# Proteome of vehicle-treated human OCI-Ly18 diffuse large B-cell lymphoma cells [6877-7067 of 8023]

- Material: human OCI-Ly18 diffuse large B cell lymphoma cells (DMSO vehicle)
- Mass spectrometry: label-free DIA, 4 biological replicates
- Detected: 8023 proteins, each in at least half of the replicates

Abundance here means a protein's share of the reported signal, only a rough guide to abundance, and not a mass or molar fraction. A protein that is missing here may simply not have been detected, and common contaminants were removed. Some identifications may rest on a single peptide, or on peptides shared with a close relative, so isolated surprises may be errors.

{"gene": "HELQ", "protein_id": "Q8TDG4", "protein_name": "Helicase POLQ-like", "share (ppm)": 1.7, "seen_in": "4/4"}
{"gene": "ATAT1", "protein_id": "Q5SQI0", "protein_name": "Alpha-tubulin N-acetyltransferase 1", "share (ppm)": 1.7, "seen_in": "4/4"}
{"gene": "TPGS2", "protein_id": "Q68CL5", "protein_name": "Tubulin polyglutamylase complex subunit 2", "share (ppm)": 1.7, "seen_in": "4/4"}
{"gene": "NDUFA1", "protein_id": "O15239", "protein_name": "NADH dehydrogenase [ubiquinone] 1 alpha subcomplex subunit 1", "share (ppm)": 1.7, "seen_in": "3/4"}
{"gene": "ZBED5", "protein_id": "Q49AG3", "protein_name": "Zinc finger BED domain-containing protein 5", "share (ppm)": 1.7, "seen_in": "4/4"}
{"gene": "SCAP", "protein_id": "Q12770", "protein_name": "Sterol regulatory element-binding protein cleavage-activating protein", "share (ppm)": 1.7, "seen_in": "4/4"}
{"gene": "CEBPB", "protein_id": "P17676", "protein_name": "CCAAT/enhancer-binding protein beta", "share (ppm)": 1.7, "seen_in": "4/4"}
{"gene": "DGCR2", "protein_id": "P98153", "protein_name": "Integral membrane protein DGCR2/IDD", "share (ppm)": 1.7, "seen_in": "4/4"}
{"gene": "WDR20", "protein_id": "Q8TBZ3", "protein_name": "WD repeat-containing protein 20", "share (ppm)": 1.7, "seen_in": "4/4"}
{"gene": "MRTFA", "protein_id": "Q969V6", "protein_name": "Myocardin-related transcription factor A", "share (ppm)": 1.7, "seen_in": "4/4"}
{"gene": "CRTC3", "protein_id": "Q6UUV7", "protein_name": "CREB-regulated transcription coactivator 3", "share (ppm)": 1.7, "seen_in": "4/4"}
{"gene": "EIF4EBP1", "protein_id": "Q13541", "protein_name": "Eukaryotic translation initiation factor 4E-binding protein 1", "share (ppm)": 1.7, "seen_in": "4/4"}
{"gene": "PAQR4", "protein_id": "Q8N4S7", "protein_name": "Progestin and adipoQ receptor family member 4", "share (ppm)": 1.7, "seen_in": "4/4"}
{"gene": "MGAT5", "protein_id": "Q09328", "protein_name": "Alpha-1,6-mannosylglycoprotein 6-beta-N-acetylglucosaminyltransferase A", "share (ppm)": 1.7, "seen_in": "4/4"}
{"gene": "ATN1", "protein_id": "P54259", "protein_name": "Atrophin-1", "share (ppm)": 1.7, "seen_in": "3/4"}
{"gene": "DNAJC14", "protein_id": "Q6Y2X3", "protein_name": "DnaJ homolog subfamily C member 14", "share (ppm)": 1.6, "seen_in": "4/4"}
{"gene": "HDAC8", "protein_id": "Q9BY41", "protein_name": "Histone deacetylase 8", "share (ppm)": 1.6, "seen_in": "4/4"}
{"gene": "PPM1K", "protein_id": "Q8N3J5", "protein_name": "Protein phosphatase Mn(2+)-dependent 1K", "share (ppm)": 1.6, "seen_in": "4/4"}
{"gene": "ADAT3", "protein_id": "Q96EY9", "protein_name": "Probable inactive tRNA-specific adenosine deaminase-like protein 3", "share (ppm)": 1.6, "seen_in": "4/4"}
{"gene": "ARRDC3", "protein_id": "Q96B67", "protein_name": "Arrestin domain-containing protein 3", "share (ppm)": 1.6, "seen_in": "4/4"}
{"gene": "ZKSCAN1", "protein_id": "P17029", "protein_name": "Zinc finger protein with KRAB and SCAN domains 1", "share (ppm)": 1.6, "seen_in": "4/4"}
{"gene": "PRR14", "protein_id": "Q9BWN1", "protein_name": "Proline-rich protein 14", "share (ppm)": 1.6, "seen_in": "4/4"}
{"gene": "MIGA2", "protein_id": "Q7L4E1", "protein_name": "Mitoguardin 2", "share (ppm)": 1.6, "seen_in": "4/4"}
{"gene": "GOLGA1", "protein_id": "Q92805", "protein_name": "Golgin subfamily A member 1", "share (ppm)": 1.6, "seen_in": "4/4"}
{"gene": "CMC2", "protein_id": "Q9NRP2", "protein_name": "COX assembly mitochondrial protein 2 homolog", "share (ppm)": 1.6, "seen_in": "3/4"}
{"gene": "CCDC91", "protein_id": "Q7Z6B0", "protein_name": "Coiled-coil domain-containing protein 91", "share (ppm)": 1.6, "seen_in": "4/4"}
{"gene": "ARHGEF11", "protein_id": "O15085", "protein_name": "Rho guanine nucleotide exchange factor 11", "share (ppm)": 1.6, "seen_in": "4/4"}
{"gene": "HEMK2", "protein_id": "Q9Y5N5", "protein_name": "Methyltransferase HEMK2", "share (ppm)": 1.6, "seen_in": "4/4"}
{"gene": "FBXO3", "protein_id": "Q9UK99", "protein_name": "F-box only protein 3", "share (ppm)": 1.6, "seen_in": "4/4"}
{"gene": "C6orf89", "protein_id": "Q6UWU4", "protein_name": "Bombesin receptor-activated protein C6orf89", "share (ppm)": 1.6, "seen_in": "4/4"}
{"gene": "TMEM94", "protein_id": "Q12767", "protein_name": "Transmembrane protein 94", "share (ppm)": 1.6, "seen_in": "4/4"}
{"gene": "MSANTD2", "protein_id": "Q6P1R3", "protein_name": "Myb/SANT-like DNA-binding domain-containing protein 2", "share (ppm)": 1.6, "seen_in": "4/4"}
{"gene": "CENPA", "protein_id": "P49450", "protein_name": "Histone H3-like centromeric protein A", "share (ppm)": 1.6, "seen_in": "2/4"}
{"gene": "HMBOX1", "protein_id": "Q6NT76", "protein_name": "Homeobox-containing protein 1", "share (ppm)": 1.6, "seen_in": "4/4"}
{"gene": "GPRIN3", "protein_id": "Q6ZVF9", "protein_name": "G protein-regulated inducer of neurite outgrowth 3", "share (ppm)": 1.6, "seen_in": "3/4"}
{"gene": "ZIC2", "protein_id": "O95409", "protein_name": "Zinc finger protein ZIC 2", "share (ppm)": 1.6, "seen_in": "4/4"}
{"gene": "ITGA6", "protein_id": "P23229", "protein_name": "Integrin alpha-6", "share (ppm)": 1.6, "seen_in": "4/4"}
{"gene": "COQ4", "protein_id": "Q9Y3A0", "protein_name": "Ubiquinone biosynthesis protein COQ4 homolog, mitochondrial", "share (ppm)": 1.6, "seen_in": "4/4"}
{"gene": "ANKRD16", "protein_id": "Q6P6B7", "protein_name": "Ankyrin repeat domain-containing protein 16", "share (ppm)": 1.6, "seen_in": "4/4"}
{"gene": "CLK1", "protein_id": "P49759", "protein_name": "Dual specificity protein kinase CLK1", "share (ppm)": 1.6, "seen_in": "4/4"}
{"gene": "NDUFAF6", "protein_id": "Q330K2", "protein_name": "NADH dehydrogenase (ubiquinone) complex I, assembly factor 6", "share (ppm)": 1.6, "seen_in": "4/4"}
{"gene": "OGFOD2", "protein_id": "Q6N063", "protein_name": "2-oxoglutarate and iron-dependent oxygenase domain-containing protein 2", "share (ppm)": 1.6, "seen_in": "4/4"}
{"gene": "MCM8", "protein_id": "Q9UJA3", "protein_name": "DNA helicase MCM8", "share (ppm)": 1.6, "seen_in": "4/4"}
{"gene": "FAM3A", "protein_id": "P98173", "protein_name": "Protein FAM3A", "share (ppm)": 1.6, "seen_in": "4/4"}
{"gene": "NABP1", "protein_id": "Q96AH0", "protein_name": "SOSS complex subunit B2", "share (ppm)": 1.6, "seen_in": "4/4"}
{"gene": "ARNT", "protein_id": "P27540", "protein_name": "Aryl hydrocarbon receptor nuclear translocator", "share (ppm)": 1.6, "seen_in": "4/4"}
{"gene": "PDZD11", "protein_id": "Q5EBL8", "protein_name": "PDZ domain-containing protein 11", "share (ppm)": 1.6, "seen_in": "4/4"}
{"gene": "GNPTAB", "protein_id": "Q3T906", "protein_name": "N-acetylglucosamine-1-phosphotransferase subunits alpha/beta", "share (ppm)": 1.6, "seen_in": "4/4"}
{"gene": "CABLES1", "protein_id": "Q8TDN4", "protein_name": "CDK5 and ABL1 enzyme substrate 1", "share (ppm)": 1.6, "seen_in": "4/4"}
{"gene": "POU3F2", "protein_id": "P20265", "protein_name": "POU domain, class 3, transcription factor 2", "share (ppm)": 1.6, "seen_in": "3/4"}
{"gene": "RPGR", "protein_id": "Q92834", "protein_name": "X-linked retinitis pigmentosa GTPase regulator", "share (ppm)": 1.6, "seen_in": "4/4"}
{"gene": "ATE1", "protein_id": "O95260", "protein_name": "Arginyl-tRNA--protein transferase 1", "share (ppm)": 1.6, "seen_in": "4/4"}
{"gene": "FAAP100", "protein_id": "Q0VG06", "protein_name": "Fanconi anemia core complex-associated protein 100", "share (ppm)": 1.6, "seen_in": "4/4"}
{"gene": "POLK", "protein_id": "Q9UBT6", "protein_name": "DNA polymerase kappa", "share (ppm)": 1.6, "seen_in": "4/4"}
{"gene": "DDAH2", "protein_id": "O95865", "protein_name": "Putative hydrolase DDAH2", "share (ppm)": 1.6, "seen_in": "4/4"}
{"gene": "ANO10", "protein_id": "Q9NW15", "protein_name": "Anoctamin-10", "share (ppm)": 1.6, "seen_in": "4/4"}
{"gene": "R3HCC1L", "protein_id": "Q7Z5L2", "protein_name": "Coiled-coil domain-containing protein R3HCC1L", "share (ppm)": 1.6, "seen_in": "4/4"}
{"gene": "SLC9A1", "protein_id": "P19634", "protein_name": "Sodium/hydrogen exchanger 1", "share (ppm)": 1.6, "seen_in": "4/4"}
{"gene": "PSRC1", "protein_id": "Q6PGN9", "protein_name": "Proline/serine-rich coiled-coil protein 1", "share (ppm)": 1.6, "seen_in": "4/4"}
{"gene": "MFSD10", "protein_id": "Q14728", "protein_name": "Major facilitator superfamily domain-containing protein 10", "share (ppm)": 1.6, "seen_in": "4/4"}
{"gene": "R3HCC1", "protein_id": "Q9Y3T6", "protein_name": "R3H and coiled-coil domain-containing protein 1", "share (ppm)": 1.6, "seen_in": "4/4"}
{"gene": "SNAPC1", "protein_id": "Q16533", "protein_name": "snRNA-activating protein complex subunit 1", "share (ppm)": 1.6, "seen_in": "4/4"}
{"gene": "L3HYPDH", "protein_id": "Q96EM0", "protein_name": "Trans-3-hydroxy-L-proline dehydratase", "share (ppm)": 1.6, "seen_in": "4/4"}
{"gene": "NDUFAF5", "protein_id": "Q5TEU4", "protein_name": "Arginine-hydroxylase NDUFAF5, mitochondrial", "share (ppm)": 1.5, "seen_in": "4/4"}
{"gene": "SMIM26", "protein_id": "A0A096LP01", "protein_name": "Small integral membrane protein 26", "share (ppm)": 1.5, "seen_in": "4/4"}
{"gene": "RAD54L", "protein_id": "Q92698", "protein_name": "DNA repair and recombination protein RAD54-like", "share (ppm)": 1.5, "seen_in": "4/4"}
{"gene": "TNFRSF17", "protein_id": "Q02223", "protein_name": "Tumor necrosis factor receptor superfamily member 17", "share (ppm)": 1.5, "seen_in": "4/4"}
{"gene": "C1orf43", "protein_id": "Q9BWL3", "protein_name": "Protein C1orf43", "share (ppm)": 1.5, "seen_in": "3/4"}
{"gene": "DGKD", "protein_id": "Q16760", "protein_name": "Diacylglycerol kinase delta", "share (ppm)": 1.5, "seen_in": "3/4"}
{"gene": "MYO3B", "protein_id": "Q8WXR4", "protein_name": "Myosin-IIIb", "share (ppm)": 1.5, "seen_in": "4/4"}
{"gene": "TXNDC16", "protein_id": "Q9P2K2", "protein_name": "Thioredoxin domain-containing protein 16", "share (ppm)": 1.5, "seen_in": "4/4"}
{"gene": "ZBTB12", "protein_id": "Q9Y330", "protein_name": "Zinc finger and BTB domain-containing protein 12", "share (ppm)": 1.5, "seen_in": "3/4"}
{"gene": "ARSB", "protein_id": "P15848", "protein_name": "Arylsulfatase B", "share (ppm)": 1.5, "seen_in": "4/4"}
{"gene": "MINK1", "protein_id": "Q8N4C8", "protein_name": "Misshapen-like kinase 1", "share (ppm)": 1.5, "seen_in": "4/4"}
{"gene": "TOM1L2", "protein_id": "Q6ZVM7", "protein_name": "TOM1-like protein 2", "share (ppm)": 1.5, "seen_in": "4/4"}
{"gene": "ZC3H3", "protein_id": "Q8IXZ2", "protein_name": "Zinc finger CCCH domain-containing protein 3", "share (ppm)": 1.5, "seen_in": "4/4"}
{"gene": "KBTBD6", "protein_id": "Q86V97", "protein_name": "Kelch repeat and BTB domain-containing protein 6", "share (ppm)": 1.5, "seen_in": "4/4"}
{"gene": "STIL", "protein_id": "Q15468", "protein_name": "SCL-interrupting locus protein", "share (ppm)": 1.5, "seen_in": "4/4"}
{"gene": "PPP3R1", "protein_id": "P63098", "protein_name": "Calcineurin subunit B type 1", "share (ppm)": 1.5, "seen_in": "4/4"}
{"gene": "NEK4", "protein_id": "P51957", "protein_name": "Serine/threonine-protein kinase Nek4", "share (ppm)": 1.5, "seen_in": "4/4"}
{"gene": "RESF1", "protein_id": "Q9HCM1", "protein_name": "Retroelement silencing factor 1", "share (ppm)": 1.5, "seen_in": "4/4"}
{"gene": "SLCO3A1", "protein_id": "Q9UIG8", "protein_name": "Solute carrier organic anion transporter family member 3A1", "share (ppm)": 1.5, "seen_in": "4/4"}
{"gene": "PI15", "protein_id": "O43692", "protein_name": "Peptidase inhibitor 15", "share (ppm)": 1.5, "seen_in": "2/4"}
{"gene": "HERPUD1", "protein_id": "Q15011", "protein_name": "Homocysteine-responsive endoplasmic reticulum-resident ubiquitin-like domain member 1 protein", "share (ppm)": 1.5, "seen_in": "4/4"}
{"gene": "DFFB", "protein_id": "O76075", "protein_name": "DNA fragmentation factor subunit beta", "share (ppm)": 1.5, "seen_in": "4/4"}
{"gene": "DEPTOR", "protein_id": "Q8TB45", "protein_name": "DEP domain-containing mTOR-interacting protein", "share (ppm)": 1.5, "seen_in": "4/4"}
{"gene": "IGSF3", "protein_id": "O75054", "protein_name": "Immunoglobulin superfamily member 3", "share (ppm)": 1.5, "seen_in": "4/4"}
{"gene": "CHN2", "protein_id": "P52757", "protein_name": "Beta-chimaerin", "share (ppm)": 1.5, "seen_in": "2/4"}
{"gene": "MED7", "protein_id": "O43513", "protein_name": "Mediator of RNA polymerase II transcription subunit 7", "share (ppm)": 1.5, "seen_in": "3/4"}
{"gene": "WBP1L", "protein_id": "Q9NX94", "protein_name": "WW domain binding protein 1-like", "share (ppm)": 1.5, "seen_in": "4/4"}
{"gene": "TCP11L1", "protein_id": "Q9NUJ3", "protein_name": "T-complex protein 11-like protein 1", "share (ppm)": 1.5, "seen_in": "4/4"}
{"gene": "MEX3B", "protein_id": "Q6ZN04", "protein_name": "RNA-binding protein MEX3B", "share (ppm)": 1.5, "seen_in": "4/4"}
{"gene": "SH3GL2", "protein_id": "Q99962", "protein_name": "Endophilin-A1", "share (ppm)": 1.5, "seen_in": "3/4"}
{"gene": "VPS37C", "protein_id": "A5D8V6", "protein_name": "Vacuolar protein sorting-associated protein 37C", "share (ppm)": 1.5, "seen_in": "3/4"}
{"gene": "CYSTM1", "protein_id": "Q9H1C7", "protein_name": "Cysteine-rich and transmembrane domain-containing protein 1", "share (ppm)": 1.5, "seen_in": "4/4"}
{"gene": "CTSV", "protein_id": "O60911", "protein_name": "Cathepsin L2", "share (ppm)": 1.5, "seen_in": "4/4"}
{"gene": "AGMAT", "protein_id": "Q9BSE5", "protein_name": "Guanidino acid hydrolase, mitochondrial", "share (ppm)": 1.5, "seen_in": "3/4"}
{"gene": "RCHY1", "protein_id": "Q96PM5", "protein_name": "RING finger and CHY zinc finger domain-containing protein 1", "share (ppm)": 1.5, "seen_in": "3/4"}
{"gene": "RAB34", "protein_id": "Q9BZG1", "protein_name": "Ras-related protein Rab-34", "share (ppm)": 1.5, "seen_in": "4/4"}
{"gene": "LAMP5", "protein_id": "Q9UJQ1", "protein_name": "Lysosome-associated membrane glycoprotein 5", "share (ppm)": 1.5, "seen_in": "3/4"}
{"gene": "SNX13", "protein_id": "Q9Y5W8", "protein_name": "Sorting nexin-13", "share (ppm)": 1.5, "seen_in": "3/4"}
{"gene": "SCAPER", "protein_id": "Q9BY12", "protein_name": "S phase cyclin A-associated protein in the endoplasmic reticulum", "share (ppm)": 1.5, "seen_in": "4/4"}
{"gene": "GTPBP8", "protein_id": "Q8N3Z3", "protein_name": "GTP-binding protein 8", "share (ppm)": 1.5, "seen_in": "4/4"}
{"gene": "RANGRF", "protein_id": "Q9HD47", "protein_name": "Ran guanine nucleotide release factor", "share (ppm)": 1.5, "seen_in": "4/4"}
{"gene": "TNFSF9", "protein_id": "P41273", "protein_name": "Tumor necrosis factor ligand superfamily member 9", "share (ppm)": 1.5, "seen_in": "4/4"}
{"gene": "IFT140", "protein_id": "Q96RY7", "protein_name": "Intraflagellar transport protein 140 homolog", "share (ppm)": 1.5, "seen_in": "4/4"}
{"gene": "KAT14", "protein_id": "Q9H8E8", "protein_name": "Cysteine-rich protein 2-binding protein", "share (ppm)": 1.4, "seen_in": "4/4"}
{"gene": "SNX8", "protein_id": "Q9Y5X2", "protein_name": "Sorting nexin-8", "share (ppm)": 1.4, "seen_in": "4/4"}
{"gene": "CCDC71", "protein_id": "Q8IV32", "protein_name": "Coiled-coil domain-containing protein 71", "share (ppm)": 1.4, "seen_in": "4/4"}
{"gene": "JRK", "protein_id": "O75564", "protein_name": "Jerky protein homolog", "share (ppm)": 1.4, "seen_in": "4/4"}
{"gene": "IFIT3", "protein_id": "O14879", "protein_name": "Interferon-induced protein with tetratricopeptide repeats 3", "share (ppm)": 1.4, "seen_in": "4/4"}
{"gene": "MBTD1", "protein_id": "Q05BQ5", "protein_name": "MBT domain-containing protein 1", "share (ppm)": 1.4, "seen_in": "4/4"}
{"gene": "ACVR1", "protein_id": "Q04771", "protein_name": "Activin receptor type-1", "share (ppm)": 1.4, "seen_in": "4/4"}
{"gene": "STK33", "protein_id": "Q9BYT3", "protein_name": "Serine/threonine-protein kinase 33", "share (ppm)": 1.4, "seen_in": "4/4"}
{"gene": "AIM2", "protein_id": "O14862", "protein_name": "Interferon-inducible protein AIM2", "share (ppm)": 1.4, "seen_in": "4/4"}
{"gene": "TMEM222", "protein_id": "Q9H0R3", "protein_name": "Transmembrane protein 222", "share (ppm)": 1.4, "seen_in": "4/4"}
{"gene": "CEP72", "protein_id": "Q9P209", "protein_name": "Centrosomal protein of 72 kDa", "share (ppm)": 1.4, "seen_in": "4/4"}
{"gene": "PNPLA4", "protein_id": "P41247", "protein_name": "Patatin-like phospholipase domain-containing protein 4", "share (ppm)": 1.4, "seen_in": "4/4"}
{"gene": "ADAT1", "protein_id": "Q9BUB4", "protein_name": "tRNA-specific adenosine deaminase 1", "share (ppm)": 1.4, "seen_in": "4/4"}
{"gene": "KRTCAP2", "protein_id": "Q8N6L1", "protein_name": "Dolichyl-diphosphooligosaccharide--protein glycosyltransferase subunit KCP2", "share (ppm)": 1.4, "seen_in": "4/4"}
{"gene": "CINP", "protein_id": "Q9BW66", "protein_name": "Cyclin-dependent kinase 2-interacting protein", "share (ppm)": 1.4, "seen_in": "4/4"}
{"gene": "E2F6", "protein_id": "O75461", "protein_name": "Transcription factor E2F6", "share (ppm)": 1.4, "seen_in": "4/4"}
{"gene": "MTFR2", "protein_id": "Q6P444", "protein_name": "Mitochondrial fission regulator 2", "share (ppm)": 1.4, "seen_in": "4/4"}
{"gene": "SLC29A3", "protein_id": "Q9BZD2", "protein_name": "Equilibrative nucleoside transporter 3", "share (ppm)": 1.4, "seen_in": "4/4"}
{"gene": "ZKSCAN4", "protein_id": "Q969J2", "protein_name": "Zinc finger protein with KRAB and SCAN domains 4", "share (ppm)": 1.4, "seen_in": "3/4"}
{"gene": "HOXB4", "protein_id": "P17483", "protein_name": "Homeobox protein Hox-B4", "share (ppm)": 1.4, "seen_in": "3/4"}
{"gene": "ANGEL2", "protein_id": "Q5VTE6", "protein_name": "Protein angel homolog 2", "share (ppm)": 1.4, "seen_in": "4/4"}
{"gene": "SIPA1L1", "protein_id": "O43166", "protein_name": "Signal-induced proliferation-associated 1-like protein 1", "share (ppm)": 1.4, "seen_in": "4/4"}
{"gene": "UBE2J2", "protein_id": "Q8N2K1", "protein_name": "Ubiquitin-conjugating enzyme E2 J2", "share (ppm)": 1.4, "seen_in": "3/4"}
{"gene": "TNFRSF13B", "protein_id": "O14836", "protein_name": "Tumor necrosis factor receptor superfamily member 13B", "share (ppm)": 1.4, "seen_in": "4/4"}
{"gene": "BCKDHB", "protein_id": "P21953", "protein_name": "2-oxoisovalerate dehydrogenase subunit beta, mitochondrial", "share (ppm)": 1.4, "seen_in": "4/4"}
{"gene": "NLGN1", "protein_id": "Q8N2Q7", "protein_name": "Neuroligin-1", "share (ppm)": 1.4, "seen_in": "4/4"}
{"gene": "TPST2", "protein_id": "O60704", "protein_name": "Protein-tyrosine sulfotransferase 2", "share (ppm)": 1.4, "seen_in": "4/4"}
{"gene": "N4BP3", "protein_id": "O15049", "protein_name": "NEDD4-binding protein 3", "share (ppm)": 1.4, "seen_in": "4/4"}
{"gene": "ZZZ3", "protein_id": "Q8IYH5", "protein_name": "ZZ-type zinc finger-containing protein 3", "share (ppm)": 1.4, "seen_in": "4/4"}
{"gene": "CHST10", "protein_id": "O43529", "protein_name": "Carbohydrate sulfotransferase 10", "share (ppm)": 1.4, "seen_in": "4/4"}
{"gene": "FCHSD1", "protein_id": "Q86WN1", "protein_name": "F-BAR and double SH3 domains protein 1", "share (ppm)": 1.4, "seen_in": "4/4"}
{"gene": "TTC9", "protein_id": "Q92623", "protein_name": "Tetratricopeptide repeat protein 9A", "share (ppm)": 1.4, "seen_in": "3/4"}
{"gene": "POFUT2", "protein_id": "Q9Y2G5", "protein_name": "GDP-fucose protein O-fucosyltransferase 2", "share (ppm)": 1.4, "seen_in": "4/4"}
{"gene": "ACTR3B", "protein_id": "Q9P1U1", "protein_name": "Actin-related protein 3B", "share (ppm)": 1.4, "seen_in": "4/4"}
{"gene": "MTFMT", "protein_id": "Q96DP5", "protein_name": "Methionyl-tRNA formyltransferase, mitochondrial", "share (ppm)": 1.4, "seen_in": "4/4"}
{"gene": "TADA2B", "protein_id": "Q86TJ2", "protein_name": "Transcriptional adapter 2-beta", "share (ppm)": 1.4, "seen_in": "4/4"}
{"gene": "PKN2", "protein_id": "Q16513", "protein_name": "Serine/threonine-protein kinase N2", "share (ppm)": 1.4, "seen_in": "4/4"}
{"gene": "LRP1", "protein_id": "Q07954", "protein_name": "Prolow-density lipoprotein receptor-related protein 1", "share (ppm)": 1.4, "seen_in": "2/4"}
{"gene": "MTG2", "protein_id": "Q9H4K7", "protein_name": "Mitochondrial ribosome-associated GTPase 2", "share (ppm)": 1.3, "seen_in": "4/4"}
{"gene": "HEATR5A", "protein_id": "Q86XA9", "protein_name": "HEAT repeat-containing protein 5A", "share (ppm)": 1.3, "seen_in": "4/4"}
{"gene": "MKLN1", "protein_id": "Q9UL63", "protein_name": "Muskelin", "share (ppm)": 1.3, "seen_in": "4/4"}
{"gene": "ZFX/ZFY", "protein_id": "P17010", "protein_name": "Zinc finger X-chromosomal protein", "share (ppm)": 1.3, "seen_in": "4/4"}
{"gene": "IRF9", "protein_id": "Q00978", "protein_name": "Interferon regulatory factor 9", "share (ppm)": 1.3, "seen_in": "2/4"}
{"gene": "REX1BD", "protein_id": "Q96EN9", "protein_name": "Required for excision 1-B domain-containing protein", "share (ppm)": 1.3, "seen_in": "2/4"}
{"gene": "OCRL", "protein_id": "Q01968", "protein_name": "Inositol polyphosphate 5-phosphatase OCRL", "share (ppm)": 1.3, "seen_in": "4/4"}
{"gene": "HACE1", "protein_id": "Q8IYU2", "protein_name": "E3 ubiquitin-protein ligase HACE1", "share (ppm)": 1.3, "seen_in": "4/4"}
{"gene": "FKBP7", "protein_id": "Q9Y680", "protein_name": "Peptidyl-prolyl cis-trans isomerase FKBP7", "share (ppm)": 1.3, "seen_in": "3/4"}
{"gene": "TP53BP2", "protein_id": "Q13625", "protein_name": "Apoptosis-stimulating of p53 protein 2", "share (ppm)": 1.3, "seen_in": "4/4"}
{"gene": "CAPN15", "protein_id": "O75808", "protein_name": "Calpain-15", "share (ppm)": 1.3, "seen_in": "4/4"}
{"gene": "CENPN", "protein_id": "Q96H22", "protein_name": "Centromere protein N", "share (ppm)": 1.3, "seen_in": "4/4"}
{"gene": "ITGB3", "protein_id": "P05106", "protein_name": "Integrin beta-3", "share (ppm)": 1.3, "seen_in": "4/4"}
{"gene": "EP400P1", "protein_id": "Q6ZTU2", "protein_name": "Putative EP400-like protein", "share (ppm)": 1.3, "seen_in": "4/4"}
{"gene": "ZBTB10", "protein_id": "Q96DT7", "protein_name": "Zinc finger and BTB domain-containing protein 10", "share (ppm)": 1.3, "seen_in": "4/4"}
{"gene": "CRY2", "protein_id": "Q49AN0", "protein_name": "Cryptochrome-2", "share (ppm)": 1.3, "seen_in": "4/4"}
{"gene": "DNMT3B", "protein_id": "Q9UBC3", "protein_name": "DNA (cytosine-5)-methyltransferase 3B", "share (ppm)": 1.3, "seen_in": "4/4"}
{"gene": "KDM8", "protein_id": "Q8N371", "protein_name": "Bifunctional peptidase and arginyl-hydroxylase JMJD5", "share (ppm)": 1.3, "seen_in": "4/4"}
{"gene": "SRRD", "protein_id": "Q9UH36", "protein_name": "SRR1-like protein", "share (ppm)": 1.3, "seen_in": "4/4"}
{"gene": "MPP2", "protein_id": "Q14168", "protein_name": "MAGUK p55 subfamily member 2", "share (ppm)": 1.3, "seen_in": "4/4"}
{"gene": "MLLT10", "protein_id": "P55197", "protein_name": "Protein AF-10", "share (ppm)": 1.3, "seen_in": "4/4"}
{"gene": "FAM117B", "protein_id": "Q6P1L5", "protein_name": "Protein FAM117B", "share (ppm)": 1.3, "seen_in": "4/4"}
{"gene": "WDR54", "protein_id": "Q9H977", "protein_name": "WD repeat-containing protein 54", "share (ppm)": 1.3, "seen_in": "4/4"}
{"gene": "REC8", "protein_id": "O95072", "protein_name": "Meiotic recombination protein REC8 homolog", "share (ppm)": 1.3, "seen_in": "4/4"}
{"gene": "ARMC9", "protein_id": "Q7Z3E5", "protein_name": "LisH domain-containing protein ARMC9", "share (ppm)": 1.3, "seen_in": "4/4"}
{"gene": "AAK1", "protein_id": "Q2M2I8", "protein_name": "AP2-associated protein kinase 1", "share (ppm)": 1.3, "seen_in": "4/4"}
{"gene": "PDE5A", "protein_id": "O76074", "protein_name": "cGMP-specific 3',5'-cyclic phosphodiesterase", "share (ppm)": 1.3, "seen_in": "4/4"}
{"gene": "MTSS2", "protein_id": "Q765P7", "protein_name": "Protein MTSS 2", "share (ppm)": 1.3, "seen_in": "4/4"}
{"gene": "SLC35A2", "protein_id": "P78381", "protein_name": "UDP-galactose translocator", "share (ppm)": 1.3, "seen_in": "4/4"}
{"gene": "TMEM35B", "protein_id": "Q8NCS4", "protein_name": "Transmembrane protein 35B", "share (ppm)": 1.3, "seen_in": "4/4"}
{"gene": "WRAP73", "protein_id": "Q9P2S5", "protein_name": "WD repeat-containing protein WRAP73", "share (ppm)": 1.3, "seen_in": "4/4"}
{"gene": "FCRL1", "protein_id": "Q96LA6", "protein_name": "Fc receptor-like protein 1", "share (ppm)": 1.3, "seen_in": "4/4"}
{"gene": "APLF", "protein_id": "Q8IW19", "protein_name": "Aprataxin and PNK-like factor", "share (ppm)": 1.3, "seen_in": "3/4"}
{"gene": "FBXL3", "protein_id": "Q9UKT7", "protein_name": "F-box/LRR-repeat protein 3", "share (ppm)": 1.3, "seen_in": "4/4"}
{"gene": "RAP2C", "protein_id": "Q9Y3L5", "protein_name": "Ras-related protein Rap-2c", "share (ppm)": 1.3, "seen_in": "4/4"}
{"gene": "SLC25A28", "protein_id": "Q96A46", "protein_name": "Mitoferrin-2", "share (ppm)": 1.3, "seen_in": "4/4"}
{"gene": "SMYD4", "protein_id": "Q8IYR2", "protein_name": "Protein-lysine N-methyltransferase SMYD4", "share (ppm)": 1.3, "seen_in": "4/4"}
{"gene": "PTS", "protein_id": "Q03393", "protein_name": "6-pyruvoyl tetrahydrobiopterin synthase", "share (ppm)": 1.3, "seen_in": "4/4"}
{"gene": "KCTD2", "protein_id": "Q14681", "protein_name": "BTB/POZ domain-containing protein KCTD2", "share (ppm)": 1.3, "seen_in": "4/4"}
{"gene": "FGD2", "protein_id": "Q7Z6J4", "protein_name": "FYVE, RhoGEF and PH domain-containing protein 2", "share (ppm)": 1.3, "seen_in": "4/4"}
{"gene": "PCGF5", "protein_id": "Q86SE9", "protein_name": "Polycomb group RING finger protein 5", "share (ppm)": 1.3, "seen_in": "4/4"}
{"gene": "ZNF507", "protein_id": "Q8TCN5", "protein_name": "Zinc finger protein 507", "share (ppm)": 1.3, "seen_in": "4/4"}
{"gene": "TEDC1", "protein_id": "Q86SX3", "protein_name": "Tubulin epsilon and delta complex protein 1", "share (ppm)": 1.3, "seen_in": "4/4"}
{"gene": "SLC25A30", "protein_id": "Q5SVS4", "protein_name": "Kidney mitochondrial carrier protein 1", "share (ppm)": 1.3, "seen_in": "4/4"}
{"gene": "GGCX", "protein_id": "P38435", "protein_name": "Vitamin K-dependent gamma-carboxylase", "share (ppm)": 1.3, "seen_in": "4/4"}
{"gene": "GRK3", "protein_id": "P35626", "protein_name": "G protein-coupled receptor kinase 3", "share (ppm)": 1.3, "seen_in": "4/4"}
{"gene": "ATXN7L3", "protein_id": "Q14CW9", "protein_name": "Ataxin-7-like protein 3", "share (ppm)": 1.3, "seen_in": "3/4"}